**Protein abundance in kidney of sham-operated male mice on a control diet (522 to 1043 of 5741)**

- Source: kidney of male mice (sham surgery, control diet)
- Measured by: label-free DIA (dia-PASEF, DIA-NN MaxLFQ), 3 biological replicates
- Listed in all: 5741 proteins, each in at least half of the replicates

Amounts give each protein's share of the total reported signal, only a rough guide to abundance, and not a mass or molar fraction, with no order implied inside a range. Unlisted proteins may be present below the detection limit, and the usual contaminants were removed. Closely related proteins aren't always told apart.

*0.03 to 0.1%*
gene_name	protein
Acaa1a	3-ketoacyl-CoA thiolase A, peroxisomal
Acot12	Acetyl-coenzyme A thioesterase
Acot4	Peroxisomal succinyl-coenzyme A thioesterase
Acot9	Acyl-coenzyme A thioesterase 9, mitochondrial
Acp1	Low molecular weight phosphotyrosine protein phosphatase
Acss1	Acetyl-coenzyme A synthetase 2-like, mitochondrial
Adk	Adenosine kinase
Ak2	Adenylate kinase 2, mitochondrial
Aldh7a1	Alpha-aminoadipic semialdehyde dehydrogenase
Amt	Aminomethyltransferase, mitochondrial
Ank3	Ankyrin-3
Anxa4	Annexin A4
Ap2b1	AP-2 complex subunit beta
Apoa2	Apolipoprotein A-II
Apool	MICOS complex subunit Mic27
Atp11a	Phospholipid-transporting ATPase IH
Atp5pf	ATP synthase peripheral stalk subunit F6, mitochondrial
Atp6v1b1	V-type proton ATPase subunit B, kidney isoform
Atp6v1c1	V-type proton ATPase subunit C 1
Atp6v1d	V-type proton ATPase subunit D
Atp6v1f	V-type proton ATPase subunit F
Bcat2	Branched-chain-amino-acid aminotransferase, mitochondrial
Blvra	Biliverdin reductase A
Blvrb	Flavin reductase (NADPH)
Bpgm	Bisphosphoglycerate mutase
Bsnd	Barttin
C1qbp	Complement component 1 Q subcomponent-binding protein, mitochondrial
Ca3	Carbonic anhydrase 3
Capg	Macrophage-capping protein
Cbr4	3-oxoacyl-[acyl-carrier-protein] reductase
Cct2	T-complex protein 1 subunit beta
Cct4	T-complex protein 1 subunit delta
Cda	Cytidine deaminase
Chchd3	MICOS complex subunit Mic19
Cmpk1	UMP-CMP kinase
Col1a1	Collagen alpha-1(I) chain
Comt	Catechol O-methyltransferase
Copz1	Coatomer subunit zeta-1
Csrp1	Cysteine and glycine-rich protein 1
Ctsd	Cathepsin D
Cyp2j5	Cytochrome P450 2J5
Ddah1	N(G),N(G)-dimethylarginine dimethylaminohydrolase 1
Ddost	Dolichyl-diphosphooligosaccharide--protein glycosyltransferase 48 kDa subunit
Ddx3x	ATP-dependent RNA helicase DDX3X
Dmgdh	Dimethylglycine dehydrogenase, mitochondrial
Ech1	Delta(3,5)-Delta(2,4)-dienoyl-CoA isomerase, mitochondrial
Echs1	Enoyl-CoA hydratase, mitochondrial
Eif4a1	Eukaryotic initiation factor 4A-I
Ewsr1	RNA-binding protein EWS
Fabp3	Fatty acid-binding protein, heart
Fhl1	Four and a half LIM domains protein 1
Fmo2	Dimethylaniline monooxygenase [N-oxide-forming] 2
Folh1	Glutamate carboxypeptidase 2
G3bp1	Ras GTPase-activating protein-binding protein 1
Galns	N-acetylgalactosamine-6-sulfatase
Glod4	Glyoxalase domain-containing protein 4
Gna11	Guanine nucleotide-binding protein subunit alpha-11
Gnpda1	Glucosamine-6-phosphate deaminase 1
Got1	Aspartate aminotransferase, cytoplasmic
Gpd2	Glycerol-3-phosphate dehydrogenase, mitochondrial
Gstm5	Glutathione S-transferase Mu 5
Gstp1	Glutathione S-transferase P 1
Hagh	Hydroxyacylglutathione hydrolase, mitochondrial
Hao2	2-Hydroxyacid oxidase 2
Hbb-y	Hemoglobin subunit epsilon-Y2
Hint1	Adenosine 5'-monophosphoramidase HINT1
Hsd3b6	3 beta-hydroxysteroid dehydrogenase/Delta 5-->4-isomerase type 6
Hspa1b/Hspa1a	Heat shock 70 kDa protein 1B
Hspa4	Heat shock 70 kDa protein 4
Idh3g	Isocitrate dehydrogenase [NAD] subunit gamma 1, mitochondrial
Iqgap1	Ras GTPase-activating-like protein IQGAP1
Itgb1	Integrin beta-1
Kyat1	Kynurenine--oxoglutarate transaminase 1
Letm1	Mitochondrial proton/calcium exchanger protein
Lgals1	Galectin-1
Lman2	Vesicular integral-membrane protein VIP36
Lrpprc	Leucine-rich PPR motif-containing protein, mitochondrial
Mgst3	Glutathione S-transferase 3, mitochondrial
Mlec	Malectin
Mmut	Methylmalonyl-CoA mutase, mitochondrial
Mpc1	Mitochondrial pyruvate carrier 1
Mpp1	55 kDa erythrocyte membrane protein
Mtx1	Metaxin-1
Mup18/Mup6/Mup11	Major urinary protein 18
Naca	Nascent polypeptide-associated complex subunit alpha, muscle-specific form
Nampt	Nicotinamide phosphoribosyltransferase
Ndufb7	NADH dehydrogenase [ubiquinone] 1 beta subcomplex subunit 7
Ndufv1	NADH dehydrogenase [ubiquinone] flavoprotein 1, mitochondrial
Nek1	Serine/threonine-protein kinase Nek1
Nnt	NAD(P) transhydrogenase, mitochondrial
Npc2	NPC intracellular cholesterol transporter 2
Nucb1	Nucleobindin-1
Nudc	Nuclear migration protein nudC
Oat	Ornithine aminotransferase, mitochondrial
Ociad1	OCIA domain-containing protein 1
Opa1	Dynamin-like GTPase OPA1, mitochondrial
Oplah	5-oxoprolinase
Pabpc1	Polyadenylate-binding protein 1
Pacsin2	Protein kinase C and casein kinase substrate in neurons protein 2
Pafah1b2	Platelet-activating factor acetylhydrolase IB subunit alpha2
Pafah2	Platelet-activating factor acetylhydrolase 2, cytoplasmic
Paics	Bifunctional phosphoribosylaminoimidazole carboxylase/phosphoribosylaminoimidazole succinocarboxamide synthetase
Pdia4	Protein disulfide-isomerase A4
Pdxk	Pyridoxal kinase
Pdzk1ip1	PDZK1-interacting protein 1
Pepd	Xaa-Pro dipeptidase
Pgm1	Phosphoglucomutase-1
Pls1	Plastin-1
Pmpca	Mitochondrial-processing peptidase subunit alpha
Prkcsh	Glucosidase 2 subunit beta
Prpf19	Pre-mRNA-processing factor 19
Psmc4	26S proteasome regulatory subunit 6B
Rab14	Ras-related protein Rab-14
Rab35	Ras-related protein Rab-35
Ran	GTP-binding nuclear protein Ran
Rbm47	RNA-binding protein 47
Rpl13	Large ribosomal subunit protein eL13
Rpl15	Large ribosomal subunit protein eL15
Rpl27a	Large ribosomal subunit protein uL15
Rpl32	Large ribosomal subunit protein eL32
Rpl5	Large ribosomal subunit protein uL18
Rpl7	Large ribosomal subunit protein uL30
Rplp0	Large ribosomal subunit protein uL10
Rps10	Small ribosomal subunit protein eS10
Rps19	Small ribosomal subunit protein eS19
Rps25	Small ribosomal subunit protein eS25
Rps27l	Small ribosomal subunit protein eS27-like
Rps8	Small ribosomal subunit protein eS8
Rpsa	Small ribosomal subunit protein uS2
S100g	Protein S100-G
Sars1	Serine--tRNA ligase, cytoplasmic
Sec31a	Protein transport protein Sec31A
Sfxn1	Sideroflexin-1
Slc22a12	Solute carrier family 22 member 12
Slc23a1	Solute carrier family 23 member 1
Slc2a2	Solute carrier family 2, facilitated glucose transporter member 2
Slc3a2	Amino acid transporter heavy chain SLC3A2
Slc47a1	Multidrug and toxin extrusion protein 1
Srsf1	Serine/arginine-rich splicing factor 1
Sult1d1	Sulfotransferase 1 family member D1
Sypl1	Synaptophysin-like protein 1
Tcp1	T-complex protein 1 subunit alpha
Timm50	Mitochondrial import inner membrane translocase subunit TIM50
Tmod3	Tropomodulin-3
Tpmt	Thiopurine S-methyltransferase
Twf1	Twinfilin-1
Txndc17	Thioredoxin domain-containing protein 17
Uba1	Ubiquitin-like modifier-activating enzyme 1
Ube2v1	Ubiquitin-conjugating enzyme E2 variant 1
Vim	Vimentin
Ywhae	14-3-3 protein epsilon

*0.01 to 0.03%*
gene_name	description
A1cf	APOBEC1 complementation factor
Aadat	Kynurenine/alpha-aminoadipate aminotransferase, mitochondrial
Abcb7	Iron-sulfur clusters transporter ABCB7, mitochondrial
Abcb8	Mitochondrial potassium channel ATP-binding subunit
Acly	ATP-citrate synthase
Acnat2	Acyl-coenzyme A amino acid N-acyltransferase 2
Acot8	Acyl-coenzyme A thioesterase 8
Acsm5	Acyl-coenzyme A synthetase ACSM5, mitochondrial
Acta2	Actin, aortic smooth muscle
Actbl2	Beta-actin-like protein 2
Actn1	Alpha-actinin-1
Actr2	Actin-related protein 2
Acyp1	Acylphosphatase-1
Acyp2	Acylphosphatase-2
Adhfe1	Hydroxyacid-oxoacid transhydrogenase, mitochondrial
Adss2	Adenylosuccinate synthetase isozyme 2
Agps	Alkyldihydroxyacetonephosphate synthase, peroxisomal
Ahsg	Alpha-2-HS-glycoprotein
Akr1b8	Aldose reductase-related protein 2
Akr1e2	1,5-anhydro-D-fructose reductase
Alyref	THO complex subunit 4
Anxa7	Annexin A7
Ap1b1	AP-1 complex subunit beta-1
Ap2a2	AP-2 complex subunit alpha-2
Ap2m1	AP-2 complex subunit mu
Apeh	Acylamino-acid-releasing enzyme
Api5	Apoptosis inhibitor 5
Apoa4	Apolipoprotein A-IV
Aprt	Adenine phosphoribosyltransferase
Aqp1	Aquaporin-1
Arpc3	Actin-related protein 2/3 complex subunit 3
Arpc4	Actin-related protein 2/3 complex subunit 4
Aspa	Aspartoacylase
Atad1	Outer mitochondrial transmembrane helix translocase
Atad3a	ATPase family AAA domain-containing protein 3A
Atox1	Copper transport protein ATOX1
Atp2a2	Sarcoplasmic/endoplasmic reticulum calcium ATPase 2
Banf1	Barrier-to-autointegration factor
Bcap31	B-cell receptor-associated protein 31
Bltp1	Bridge-like lipid transfer protein family member 1
Btf3l4	Transcription factor BTF3 homolog 4
C3	Complement C3
Cab39	Calcium-binding protein 39
Cap1	Adenylyl cyclase-associated protein 1
Capn2	Calpain-2 catalytic subunit
Capza1	F-actin-capping protein subunit alpha-1
Capza2	F-actin-capping protein subunit alpha-2
Cbr1	Carbonyl reductase [NADPH] 1
Cbs	Cystathionine beta-synthase
Cct5	T-complex protein 1 subunit epsilon
Cct6a	T-complex protein 1 subunit zeta
Cct7	T-complex protein 1 subunit eta
Cd36	Platelet glycoprotein 4
Cdc37	Hsp90 co-chaperone Cdc37
Cenpv	Centromere protein V
Cgnl1	Cingulin-like protein 1
Chchd2	Coiled-coil-helix-coiled-coil-helix domain-containing protein 2
Chchd6	MICOS complex subunit Mic25
Cisd3	CDGSH iron-sulfur domain-containing protein 3, mitochondrial
Ckmt1	Creatine kinase U-type, mitochondrial
Clint1	Clathrin interactor 1
Clpp	ATP-dependent Clp protease proteolytic subunit, mitochondrial
Clta	Clathrin light chain A
Clybl	Citramalyl-CoA lyase, mitochondrial
Cmbl	Carboxymethylenebutenolidase homolog
Cnpy2	Protein canopy homolog 2
Col18a1	Collagen alpha-1(XVIII) chain
Col1a2	Collagen alpha-2(I) chain
Col4a1	Collagen alpha-1(IV) chain
Col4a4	Collagen alpha-4(IV) chain
Col6a1	Collagen alpha-1(VI) chain
Col6a2	Collagen alpha-2(VI) chain
Copa	Coatomer subunit alpha
Copb2	Coatomer subunit beta'
Cops4	COP9 signalosome complex subunit 4
Cotl1	Coactosin-like protein
Cox5a	Cytochrome c oxidase subunit 5A, mitochondrial
Cox7a1	Cytochrome c oxidase subunit 7A1, mitochondrial
Cpm	Carboxypeptidase M
Cpox	Oxygen-dependent coproporphyrinogen-III oxidase, mitochondrial
Cstb	Cystatin-B
Ctbp1	C-terminal-binding protein 1
Ctnna1	Catenin alpha-1
Ctnnb1	Catenin beta-1
Ctsh	Pro-cathepsin H
Cttn	Src substrate cortactin
Cyb5r3	NADH-cytochrome b5 reductase 3
Cyp2e1	Cytochrome P450 2E1
Dad1	Dolichyl-diphosphooligosaccharide--protein glycosyltransferase subunit DAD1
Dctn2	Dynactin subunit 2
Ddb1	DNA damage-binding protein 1
Ddx1	ATP-dependent RNA helicase DDX1
Ddx39b	Spliceosome RNA helicase Ddx39b
Ddx5	Probable ATP-dependent RNA helicase DDX5
Decr2	Peroxisomal 2,4-dienoyl-CoA reductase [(3E)-enoyl-CoA-producing]
Des	Desmin
Dhrs1	Dehydrogenase/reductase SDR family member 1
Dlat	Dihydrolipoyllysine-residue acetyltransferase component of pyruvate dehydrogenase complex, mitochondrial
Dnaja2	DnaJ homolog subfamily A member 2
Dnm2	Dynamin-2
Dnpep	Aspartyl aminopeptidase
Dpp7	Dipeptidyl peptidase 2
Dpysl2	Dihydropyrimidinase-related protein 2
Dync1i2	Cytoplasmic dynein 1 intermediate chain 2
Dynll1	Dynein light chain 1, cytoplasmic
Eef1g	Elongation factor 1-gamma
Ehd1	EH domain-containing protein 1
Eif1ax	Eukaryotic translation initiation factor 1A, X-chromosomal
Eif2s3x	Eukaryotic translation initiation factor 2 subunit 3, X-linked
Eif3a	Eukaryotic translation initiation factor 3 subunit A
Eif3c	Eukaryotic translation initiation factor 3 subunit C
Eif3e	Eukaryotic translation initiation factor 3 subunit E
Eif3f	Eukaryotic translation initiation factor 3 subunit F
Elob	Elongin-B
Eloc	Elongin-C
Endog	Endonuclease G, mitochondrial
Epb41	Protein 4.1
Epb41l3	Band 4.1-like protein 3
Erp44	Endoplasmic reticulum resident protein 44
Fabp4	Fatty acid-binding protein, adipocyte
Fahd1	Oxaloacetate tautomerase FAHD1, mitochondrial
FAM120A	Constitutive coactivator of PPAR-gamma-like protein 1
Fam151a	Protein FAM151A
Fam162a	Protein FAM162A
Farsb	Phenylalanine--tRNA ligase beta subunit
Fasn	Fatty acid synthase
Fbl	rRNA 2'-O-methyltransferase fibrillarin
Fdx1	Adrenodoxin, mitochondrial
Fech	Ferrochelatase, mitochondrial
Fga	Fibrinogen alpha chain
Fgb	Fibrinogen beta chain
Fgg	Fibrinogen gamma chain
Fhl2	Four and a half LIM domains protein 2
Fn1	Fibronectin
Folr1	Folate receptor alpha
Fth1	Ferritin heavy chain
Ftl1	Ferritin light chain 1
Galk2	N-acetylgalactosamine kinase
Gc	Vitamin D-binding protein
Gcat	2-amino-3-ketobutyrate coenzyme A ligase, mitochondrial
Gclm	Glutamate--cysteine ligase regulatory subunit
Gdi1	Rab GDP dissociation inhibitor alpha
Get3	ATPase GET3
Gls	Glutaminase kidney isoform, mitochondrial
Gna13	Guanine nucleotide-binding protein subunit alpha-13
Gnas	Guanine nucleotide-binding protein G(s) subunit alpha isoforms XLas
Gng12	Guanine nucleotide-binding protein G(I)/G(S)/G(O) subunit gamma-12
Gphn	Gephyrin
Gpm6a	Neuronal membrane glycoprotein M6-a
Grpel1	GrpE protein homolog 1, mitochondrial
Gsr	Glutathione reductase, mitochondrial
Gstt2	Glutathione S-transferase theta-2
Gstt3	Glutathione S-transferase theta-3
H1-0	Histone H1.0
H1-5	Histone H1.5
H2-D1	H-2 class I histocompatibility antigen, D-B alpha chain
Hibch	3-hydroxyisobutyryl-CoA hydrolase, mitochondrial
Hmgcs1	Hydroxymethylglutaryl-CoA synthase, cytoplasmic
Hnrnpa0	Heterogeneous nuclear ribonucleoprotein A0
Hnrnpc	Heterogeneous nuclear ribonucleoproteins C1/C2
Hnrnpm	Heterogeneous nuclear ribonucleoprotein M
Hnrnpul2	Heterogeneous nuclear ribonucleoprotein U-like protein 2
Hpcal1	Hippocalcin-like protein 1
Hsd17b12	Very-long-chain 3-oxoacyl-CoA reductase
Hsd3b3	3 beta-hydroxysteroid dehydrogenase/Delta 5-->4-isomerase type 3
Hsd3b4	NADPH-dependent 3-keto-steroid reductase Hsd3b4
Hspa12a	Heat shock 70 kDa protein 12A
Hyou1	Hypoxia up-regulated protein 1
Iars2	Isoleucine--tRNA ligase, mitochondrial
Ilk	Scaffold protein ILK
Iscu	Iron-sulfur cluster assembly enzyme ISCU
Jup	Junction plakoglobin
Kctd12	BTB/POZ domain-containing protein KCTD12
Kgd4	Alpha-ketoglutarate dehydrogenase component 4
Khsrp	Far upstream element-binding protein 2
Kif5b	Kinesin-1 heavy chain
Klk1	Kallikrein-1
Kmo	Kynurenine 3-monooxygenase
Kng1	Kininogen-1
Krt18	Keratin, type I cytoskeletal 18
Krt8	Keratin, type II cytoskeletal 8
Lactb	Serine beta-lactamase-like protein LACTB, mitochondrial
Lamb1	Laminin subunit beta-1
Lcp1	Plastin-2
Lima1	LIM domain and actin-binding protein 1
Lims1	LIM and senescent cell antigen-like-containing domain protein 1
Lipa	Lysosomal acid lipase/cholesteryl ester hydrolase
Lman1	Protein ERGIC-53
Lmnb1	Lamin-B1
Lmnb2	Lamin-B2
Lta4h	Leukotriene A-4 hydrolase
Lyplal1	Lysophospholipase-like protein 1
Mat2a	S-adenosylmethionine synthase isoform type-2
Mat2b	Methionine adenosyltransferase 2 subunit beta
Mavs	Mitochondrial antiviral-signaling protein
Mccc2	Methylcrotonoyl-CoA carboxylase beta chain, mitochondrial
Mcee	Methylmalonyl-CoA epimerase, mitochondrial
Mcu	Calcium uniporter protein, mitochondrial
Mesd	LRP chaperone MESD
Mlycd	Malonyl-CoA decarboxylase, mitochondrial
Mme	Neprilysin
Mpst	3-mercaptopyruvate sulfurtransferase
Mpv17	Mitochondrial inner membrane protein Mpv17
Mrpl12	Large ribosomal subunit protein bL12m
Mtatp8	ATP synthase F(0) complex subunit 8
Mtnd1	NADH-ubiquinone oxidoreductase chain 1
Mup20	Major urinary protein 20
Mup3	Major urinary protein 3
Myh11	Myosin-11
Myl9	Myosin regulatory light polypeptide 9
Nap1l4	Nucleosome assembly protein 1-like 4
Nars1	Asparagine--tRNA ligase, cytoplasmic
Nat8	N-acetyltransferase 8
Nceh1	Neutral cholesterol ester hydrolase 1
Ncl	Nucleolin
Ndufb3	NADH dehydrogenase [ubiquinone] 1 beta subcomplex subunit 3
Ndufb9	NADH dehydrogenase [ubiquinone] 1 beta subcomplex subunit 9
Ndufs6	NADH dehydrogenase [ubiquinone] iron-sulfur protein 6, mitochondrial
Ndufv3	NADH dehydrogenase [ubiquinone] flavoprotein 3, mitochondrial
Neu1	Sialidase-1
Nfs1	Cysteine desulfurase
Nid1	Nidogen-1
Nid2	Nidogen-2
Nono	Non-POU domain-containing octamer-binding protein
Npepl1	Probable aminopeptidase NPEPL1
Npl	N-acetylneuraminate lyase
Nsf	Vesicle-fusing ATPase
Nt5c	5'(3')-deoxyribonucleotidase, cytosolic type
Otub1	Ubiquitin thioesterase OTUB1
Pa2g4	Proliferation-associated protein 2G4
Pafah1b1	Platelet-activating factor acetylhydrolase IB subunit beta
Pals2	Protein PALS2
Papss2	Bifunctional 3'-phosphoadenosine 5'-phosphosulfate synthase 2
Park7	Parkinson disease protein 7 homolog
Pdhx	Pyruvate dehydrogenase protein X component, mitochondrial
Pfkm	ATP-dependent 6-phosphofructokinase, muscle type
Pgam1	Phosphoglycerate mutase 1
Pgls	6-phosphogluconolactonase
Pgrmc1	Membrane-associated progesterone receptor component 1
Phpt1	14 kDa phosphohistidine phosphatase
Phyh	Phytanoyl-CoA dioxygenase, peroxisomal
Plpbp	Pyridoxal phosphate homeostasis protein
Pls3	Plastin-3
Pm20d1	N-fatty-acyl-amino acid synthase/hydrolase PM20D1
Pmpcb	Mitochondrial-processing peptidase subunit beta
Pnp	Purine nucleoside phosphorylase
Pnpo	Pyridoxine-5'-phosphate oxidase
Ppa1	Inorganic pyrophosphatase
Ppp1cb	Serine/threonine-protein phosphatase PP1-beta catalytic subunit
Ppp2cb	Serine/threonine-protein phosphatase 2A catalytic subunit beta isoform
Ppp2r1a	Serine/threonine-protein phosphatase 2A 65 kDa regulatory subunit A alpha isoform
Prodh	Proline dehydrogenase 1, mitochondrial
Psap	Prosaposin
Psma1	Proteasome subunit alpha type-1
Psma3	Proteasome subunit alpha type-3
Psma6	Proteasome subunit alpha type-6
Psma7	Proteasome subunit alpha type-7
Psmb4	Proteasome subunit beta type-4
Psmc1	26S proteasome regulatory subunit 4
Psmc2	26S proteasome regulatory subunit 7
Psmd1	26S proteasome non-ATPase regulatory subunit 1
Psmd11	26S proteasome non-ATPase regulatory subunit 11
Psmd12	26S proteasome non-ATPase regulatory subunit 12
Psmd13	26S proteasome non-ATPase regulatory subunit 13
Psmd3	26S proteasome non-ATPase regulatory subunit 3
Psmd5	26S proteasome non-ATPase regulatory subunit 5
Psme1	Proteasome activator complex subunit 1
Ptbp3	Polypyrimidine tract-binding protein 3
Ptges3	Prostaglandin E synthase 3
Ptgr2	Prostaglandin reductase 2
Ptgr3	Prostaglandin reductase-3
Pura	Transcriptional activator protein Pur-alpha
Pxmp4	Peroxisomal membrane protein 4
Pxn	Paxillin
Qprt	Nicotinate-nucleotide pyrophosphorylase [carboxylating]
Rab10	Ras-related protein Rab-10
Rab11b	Ras-related protein Rab-11B
Rab21	Ras-related protein Rab-21
Rab2a	Ras-related protein Rab-2A
Rab6a	Ras-related protein Rab-6A
Rap1b	Ras-related protein Rap-1b
Rars2	Probable arginine--tRNA ligase, mitochondrial
Rbm3	RNA-binding protein 3
Rbm8a	RNA-binding protein 8A
Rbmx	RNA-binding motif protein, X chromosome
Rdh16	Retinol dehydrogenase 16
Ren1	Renin-1
Rer1	Protein RER1
Rhoa	Transforming protein RhoA
Rmdn1	Regulator of microtubule dynamics protein 1
Rnaset2a/Rnaset2b	Ribonuclease T2-A
Rpl18a	Large ribosomal subunit protein eL20
Rpl26	Large ribosomal subunit protein uL24
Rpl28	Large ribosomal subunit protein eL28
Rpl3	Large ribosomal subunit protein uL3
Rpl30	Large ribosomal subunit protein eL30
Rpl35a	Large ribosomal subunit protein eL33
Rpl6	Large ribosomal subunit protein eL6
Rpl8	Large ribosomal subunit protein uL2
Rpl9	Large ribosomal subunit protein uL6
Rps11	Small ribosomal subunit protein uS17
Rps18	Small ribosomal subunit protein uS13
Rps2	Small ribosomal subunit protein uS5
Rps23	Small ribosomal subunit protein uS12
Rps26	Small ribosomal subunit protein eS26
Rps28	Small ribosomal subunit protein eS28
Rps4x	Small ribosomal subunit protein eS4
Rsu1	Ras suppressor protein 1
Rtcb	RNA-splicing ligase RtcB homolog
Sarnp	SAP domain-containing ribonucleoprotein
Sbds	Ribosome maturation protein SBDS
Scin	Scinderin
Scpep1	Retinoid-inducible serine carboxypeptidase
Sec23a	Protein transport protein Sec23A
Septin11	Septin-11
Serpinc1	Antithrombin-III
Serpinh1	Serpin H1
Setd3	Actin-histidine N-methyltransferase
Sfpq	Splicing factor, proline- and glutamine-rich
Sfxn3	Sideroflexin-3
Slc12a3	Solute carrier family 12 member 3
Slc22a6	Solute carrier family 22 member 6
Slc25a21	Mitochondrial 2-oxodicarboxylate carrier
Slc34a1	Sodium-dependent phosphate transport protein 2A
Slc4a1	Band 3 anion transport protein
Slc5a1	Sodium/glucose cotransporter 1
Slc67a1	Solute carrier family 22 member 18
Slco1a1	Solute carrier organic anion transporter family member 1A1
Slirp	SRA stem-loop-interacting RNA-binding protein, mitochondrial
Smpd2	Sphingomyelin phosphodiesterase 2
Snd1	Staphylococcal nuclease domain-containing protein 1
Snrpd2	Small nuclear ribonucleoprotein Sm D2
Snrpn	Small nuclear ribonucleoprotein-associated protein N
Snx1	Sorting nexin-1
Spcs2	Signal peptidase complex subunit 2
Sqor	Sulfide:quinone oxidoreductase, mitochondrial
Sri	Sorcin
Srsf6	Serine/arginine-rich splicing factor 6
Ssr4	Translocon-associated protein subunit delta
St13	Hsc70-interacting protein
Stoml2	Stomatin-like protein 2, mitochondrial
Stt3a	Dolichyl-diphosphooligosaccharide--protein glycosyltransferase subunit STT3A
Sugct	Succinyl-CoA:glutarate CoA-transferase
Surf4	Surfeit locus protein 4
Susd2	Sushi domain-containing protein 2
Tardbp	TAR DNA-binding protein 43
Thrap3	Thyroid hormone receptor-associated protein 3
Tm9sf2	Transmembrane 9 superfamily member 2
Tmed10	Transmembrane emp24 domain-containing protein 10
Tmed4	Transmembrane emp24 domain-containing protein 4
Tmem30a	Cell cycle control protein 50A
Tns1	Tensin-1
Tpm2	Tropomyosin beta chain
Ttc38	Tetratricopeptide repeat protein 38
Ttr	Transthyretin
Txnl1	Thioredoxin-like protein 1
Txnrd1	Thioredoxin reductase 1, cytoplasmic
Ube2k	Ubiquitin-conjugating enzyme E2 K
Ube2m	NEDD8-conjugating enzyme Ubc12
Ube2n	Ubiquitin-conjugating enzyme E2 N
Uggt1	UDP-glucose:glycoprotein glucosyltransferase 1
Ugp2	UTP--glucose-1-phosphate uridylyltransferase
Ugt2b17	UDP-glucuronosyltransferase 2B17
Uqcrh	Cytochrome b-c1 complex subunit 6, mitochondrial
Vamp8	Vesicle-associated membrane protein 8
Vapb	Vesicle-associated membrane protein-associated protein B
Vdac3	Non-selective voltage-gated ion channel VDAC3
Vps25	Vacuolar protein-sorting-associated protein 25
Vps26a	Vacuolar protein sorting-associated protein 26A
Vwa5a	von Willebrand factor A domain-containing protein 5A
Xylb	Xylulose kinase